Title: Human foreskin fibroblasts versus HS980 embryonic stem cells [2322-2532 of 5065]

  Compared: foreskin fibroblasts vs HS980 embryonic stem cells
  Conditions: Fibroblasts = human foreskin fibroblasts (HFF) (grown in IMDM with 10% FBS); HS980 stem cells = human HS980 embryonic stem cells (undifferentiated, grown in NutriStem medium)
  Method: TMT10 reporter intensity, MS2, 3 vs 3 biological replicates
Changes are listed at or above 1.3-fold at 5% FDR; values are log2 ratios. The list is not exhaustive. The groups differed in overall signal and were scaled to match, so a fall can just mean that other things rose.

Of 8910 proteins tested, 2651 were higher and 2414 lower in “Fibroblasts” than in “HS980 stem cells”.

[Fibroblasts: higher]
Deoxycytidylate deaminase (DCTD): +0.9; Latexin (LXN): +0.9; WD repeat-containing protein 47 (WDR47): +0.9; VPS35 endosomal protein-sorting factor-like (VPS35L): +0.9; Palmitoyltransferase ZDHHC2 (ZDHHC2): +0.9; Protein transport protein Sec23A (SEC23A): +0.9; Beta-hexosaminidase subunit beta (HEXB): +0.9; Neural cell adhesion molecule 2 (NCAM2): +0.9; Caspase-9 (CASP9): +0.9; Probable glutathione peroxidase 8 (GPX8): +0.9.
Electron transfer flavoprotein-ubiquinone oxidoreductase, mitochondrial (ETFDH): +0.9; Multidrug resistance-associated protein 1 (ABCC1): +0.9; CCAAT/enhancer-binding protein beta (CEBPB): +0.9; Zinc finger homeobox protein 3 (ZFHX3): +0.9; NF-kappa-B inhibitor-interacting Ras-like protein 1 (NKIRAS1): +0.9; Tumor protein D54 (TPD52L2): +0.9; Anoctamin-10 (ANO10): +0.9; Vesicle-associated membrane protein 4 (VAMP4): +0.9; Vinexin (SORBS3): +0.9; DENN domain-containing protein 5A (DENND5A): +0.9.
Receptor expression-enhancing protein 3 (REEP3): +0.9; N-alpha-acetyltransferase 38, NatC auxiliary subunit (NAA38): +0.9; ADP-ribosylation factor 4 (ARF4): +0.9; Cysteine dioxygenase type 1 (CDO1): +0.9; Polypeptide N-acetylgalactosaminyltransferase 6 (GALNT6): +0.9; Platelet-derived growth factor receptor beta (PDGFRB): +0.9; FERM, ARHGEF and pleckstrin domain-containing protein 1 (FARP1): +0.9; Transgelin (TAGLN): +0.9; Glycophorin-C (GYPC): +0.9; Unconventional myosin-Id (MYO1D): +0.9.
Protein phosphatase 1 regulatory subunit 7 (PPP1R7): +0.9; Zinc finger matrin-type protein 3 (ZMAT3): +0.9; Protein Wnt-11 (WNT11): +0.9; Protein NDRG1 (NDRG1): +0.9; Volume-regulated anion channel subunit LRRC8E (LRRC8E): +0.9; COMM domain-containing protein 10 (COMMD10): +0.9; UBX domain-containing protein 6 (UBXN6): +0.9; Cytohesin-1 (CYTH1): +0.9; Pyridoxal kinase (PDXK): +0.9; UV radiation resistance-associated gene protein (UVRAG): +0.9.
Serine/threonine-protein phosphatase 6 regulatory subunit 2 (PPP6R2): +0.9; Vacuolar protein sorting-associated protein 11 homolog (VPS11): +0.9; Programmed cell death 6-interacting protein (PDCD6IP): +0.9; Secernin-2 (SCRN2): +0.9; Sulfate transporter (SLC26A2): +0.9; Leucine-rich repeat flightless-interacting protein 1 (LRRFIP1): +0.9; Proteasome subunit beta type-9 (PSMB9): +0.9; Ras GTPase-activating protein 3 (RASA3): +0.9; Heat shock protein beta-6 (HSPB6): +0.9; Plexin-A3 (PLXNA3): +0.9.
SH3 domain-binding protein 4 (SH3BP4): +0.9; Paxillin (PXN): +0.9; Endoplasmic reticulum lectin 1 (ERLEC1): +0.9; Solute carrier family 12 member 4 (SLC12A4): +0.9; Actin-related protein 3 (ACTR3): +0.9; Adaptin ear-binding coat-associated protein 1 (NECAP1): +0.9; Rab GTPase-activating protein 1-like (RABGAP1L): +0.9; Signal recognition particle receptor subunit alpha (SRPRA): +0.9; Syntaxin-16 (STX16): +0.9; Protein kinase C eta type (PRKCH): +0.9.
Pyridoxine-5'-phosphate oxidase (PNPO): +0.9; Adenosine 3'-phospho 5'-phosphosulfate transporter 2 (SLC35B3): +0.9; Solute carrier family 15 member 4 (SLC15A4): +0.9; DNA excision repair protein ERCC-1 (ERCC1): +0.9; Cytohesin-3 (CYTH3): +0.9; CKLF-like MARVEL transmembrane domain-containing protein 3 (CMTM3): +0.9; Microtubule-associated protein 1B (MAP1B): +0.9; tRNA dimethylallyltransferase (TRIT1): +0.9; Serine/threonine-protein phosphatase 2B catalytic subunit beta isoform (PPP3CB): +0.9; Beta-1,4-galactosyltransferase 1 (B4GALT1): +0.9.
NADH-ubiquinone oxidoreductase chain 5 (MT-ND5): +0.9; TSC22 domain family protein 4 (TSC22D4): +0.9; E3 ubiquitin-protein ligase Itchy homolog (ITCH): +0.9; Protein GPR108 (GPR108): +0.9; Dedicator of cytokinesis protein 7 (DOCK7): +0.9; 3-ketodihydrosphingosine reductase (KDSR): +0.9; Inhibitor of nuclear factor kappa-B kinase subunit beta (IKBKB): +0.9; Abscission/NoCut checkpoint regulator (ZFYVE19): +0.9; Bis(monoacylglycero)phosphate synthase CLN5 (CLN5): +0.9; Dynactin subunit 6 (DCTN6): +0.9.
Peroxisomal acyl-coenzyme A oxidase 1 (ACOX1): +0.9; Aldehyde oxidase (AOX1): +0.9; N-acetyl-D-glucosamine kinase (NAGK): +0.9; Transmembrane protein 214 (TMEM214): +0.9; PDZ and LIM domain protein 5 (PDLIM5): +0.9; Vacuolar protein sorting-associated protein 37B (VPS37B): +0.9; Protein HEG homolog 1 (HEG1): +0.9; MICAL-like protein 2 (MICALL2): +0.9; Leucine-rich repeat protein SHOC-2 (SHOC2): +0.9; Battenin (CLN3): +0.9.
Integrin alpha-V (ITGAV): +0.9; Protein MTSS 2 (MTSS2): +0.9; Methyltransferase HEMK2 (HEMK2): +0.9; Ras GTPase-activating-like protein IQGAP1 (IQGAP1): +0.9; Ankyrin repeat domain-containing protein 26 (ANKRD26): +0.9; Bcl2-associated agonist of cell death (BAD): +0.9; Vesicle-associated membrane protein 7 (VAMP7): +0.9; Uncharacterized protein KIAA1755 (KIAA1755): +0.9; Sorting nexin-25 (SNX25): +0.9; Beta-1,3-glucosyltransferase (B3GLCT): +0.9.
Thyroid receptor-interacting protein 11 (TRIP11): +0.9; DNA topoisomerase I, mitochondrial (TOP1MT): +0.9; MICAL-like protein 1 (MICALL1): +0.9; Neudesin (NENF): +0.9; Chloride intracellular channel protein 4 (CLIC4): +0.9.

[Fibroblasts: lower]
Ensconsin (MAP7): -0.7; Ubiquitin-conjugating enzyme E2 R1 (CDC34): -0.7; BAR/IMD domain-containing adapter protein 2-like 1 (BAIAP2L1): -0.7; ATP-dependent clpX-like chaperone, mitochondrial (CLPX): -0.7; Bromodomain and WD repeat-containing protein 3 (BRWD3): -0.7; Protein Shroom2 (SHROOM2): -0.7; Ribosomal RNA processing protein 1 homolog A (RRP1): -0.7; Large ribosomal subunit protein eL37 (RPL37): -0.7; GDP-mannose 4,6 dehydratase (GMDS): -0.7; Arginine and glutamate-rich protein 1 (ARGLU1): -0.7; Pre-mRNA-splicing factor 38B (PRPF38B): -0.7; Heterogeneous nuclear ribonucleoprotein F (HNRNPF): -0.7; Pseudouridylate synthase RPUSD2 (RPUSD2): -0.7; 60S ribosome subunit biogenesis protein NIP7 homolog (NIP7): -0.7; Wee1-like protein kinase (WEE1): -0.7.
PH-interacting protein (PHIP): -0.7; Scaffold attachment factor B1 (SAFB): -0.7; Negative elongation factor C/D (NELFCD): -0.7; Calcium/calmodulin-dependent protein kinase type IV (CAMK4): -0.7; Lipopolysaccharide-responsive and beige-like anchor protein (LRBA): -0.7; Porphobilinogen deaminase (HMBS): -0.7; Pre-mRNA-splicing regulator WTAP (WTAP): -0.7; Glutamine and serine-rich protein 1 (QSER1): -0.7; Kinesin-like protein KIF20A (KIF20A): -0.7; Branched-chain-amino-acid aminotransferase, cytosolic (BCAT1): -0.7; Metal transporter CNNM3 (CNNM3): -0.7; Rho guanine nucleotide exchange factor 5 (ARHGEF5): -0.7; NOP protein chaperone 1 (NOPCHAP1): -0.7; 5-formyltetrahydrofolate cyclo-ligase (MTHFS): -0.7; Sodium- and chloride-dependent taurine transporter (SLC6A6): -0.7.
Structural maintenance of chromosomes protein 3 (SMC3): -0.7; Cyclic AMP-dependent transcription factor ATF-1 (ATF1): -0.7; Histone deacetylase 2 (HDAC2): -0.7; Probable ATP-dependent RNA helicase DDX17 (DDX17): -0.7; Ras association domain-containing protein 3 (RASSF3): -0.7; Protein RRP5 homolog (PDCD11): -0.7; Ribosome biogenesis protein WDR12 (WDR12): -0.7; RNA cytidine acetyltransferase (NAT10): -0.7; Iron-sulfur cluster assembly 2 homolog, mitochondrial (ISCA2): -0.7; Collagen alpha-1(XVIII) chain (COL18A1): -0.7; 6-phosphogluconate dehydrogenase, decarboxylating (PGD): -0.7; Influenza virus NS1A-binding protein (IVNS1ABP): -0.7; ATP-dependent RNA helicase A (DHX9): -0.7; Pumilio homolog 3 (PUM3): -0.7; E3 ubiquitin-protein ligase NEDD4-like (NEDD4L): -0.7.
E3 ubiquitin-protein ligase RNF5 (RNF5): -0.7; DnaJ homolog subfamily A member 1 (DNAJA1): -0.7; Mitochondrial tRNA methylthiotransferase CDK5RAP1 (CDK5RAP1): -0.7; PAS domain-containing serine/threonine-protein kinase (PASK): -0.7; Mitochondrial tRNA-specific 2-thiouridylase 1 (TRMU): -0.7; Large ribosomal subunit protein mL44 (MRPL44): -0.7; Large ribosomal subunit protein mL43 (MRPL43): -0.7; Chromatin modification-related protein MEAF6 (MEAF6): -0.7; Histone H3.3 (H3-3A/H3-5): -0.7; Protein lin-7 homolog C (LIN7C): -0.7; Epoxide hydrolase 1 (EPHX1): -0.7; Methionine--tRNA ligase, mitochondrial (MARS2): -0.7; Nucleolar protein 58 (NOP58): -0.7; Condensin-2 complex subunit D3 (NCAPD3): -0.7; Phosphorylated adapter RNA export protein (PHAX): -0.7.
Ribosomal biogenesis factor (RBIS): -0.7; IST1 homolog (IST1): -0.7; HAUS augmin-like complex subunit 7 (HAUS7): -0.7; Mitochondrial import receptor subunit TOM40 homolog (TOMM40): -0.7; Tudor-interacting repair regulator protein (NUDT16L1): -0.7; Serine/arginine-rich splicing factor 1 (SRSF1): -0.7; Cleavage stimulation factor subunit 3 (CSTF3): -0.7; Leucine zipper putative tumor suppressor 1 (LZTS1): -0.7; Nuclear pore complex protein Nup50 (NUP50): -0.7; Exosome complex component RRP45 (EXOSC9): -0.7; DnaJ homolog subfamily C member 7 (DNAJC7): -0.7; Pentatricopeptide repeat-containing protein 1, mitochondrial (PTCD1): -0.7; UPF0547 protein C16orf87 (C16orf87): -0.7; Remodeling and spacing factor 1 (RSF1): -0.7; Serine--tRNA ligase, mitochondrial (SARS2): -0.7.
Nitric oxide-associated protein 1 (NOA1): -0.7; Proline-rich protein 12 (PRR12): -0.7; Pseudouridylate synthase 7 homolog (PUS7): -0.7; NIF3-like protein 1 (NIF3L1): -0.6; Beta-catenin-like protein 1 (CTNNBL1): -0.6; RNA-binding protein FUS (FUS): -0.6; Little elongation complex subunit 2 (ICE2): -0.6; Leydig cell tumor 10 kDa protein homolog (C19orf53): -0.6; Acidic leucine-rich nuclear phosphoprotein 32 family member A (ANP32A): -0.6; Inositol-3-phosphate synthase 1 (ISYNA1): -0.6; Nucleoporin NDC1 (NDC1): -0.6; Sodium/potassium-transporting ATPase subunit beta-1 (ATP1B1): -0.6; Protein BEX4 (BEX4): -0.6; H/ACA ribonucleoprotein complex subunit 1 (GAR1): -0.6; Structural maintenance of chromosomes protein 1B (SMC1B): -0.6.
U2 small nuclear ribonucleoprotein B'' (SNRPB2): -0.6; Methylglutaconyl-CoA hydratase, mitochondrial (AUH): -0.6; Serine/arginine-rich splicing factor 6 (SRSF6): -0.6; Zinc finger protein 507 (ZNF507): -0.6; Frizzled-7 (FZD7): -0.6; Histone-lysine N-methyltransferase SETMAR (SETMAR): -0.6; H/ACA ribonucleoprotein complex subunit DKC1 (DKC1): -0.6; DNA repair protein RAD51 homolog 1 (RAD51): -0.6; Phospholipase B-like 1 (PLBD1): -0.6; HEAT repeat-containing protein 1 (HEATR1): -0.6; Small nuclear ribonucleoprotein Sm D2 (SNRPD2): -0.6; Neurobeachin (NBEA): -0.6; Calcineurin B homologous protein 3 (TESC): -0.6; Baculoviral IAP repeat-containing protein 5 (BIRC5): -0.6; Polyisoprenoid diphosphate/phosphate phosphohydrolase PLPP6 (PLPP6): -0.6.
RNA-binding protein 12 (RBM12): -0.6.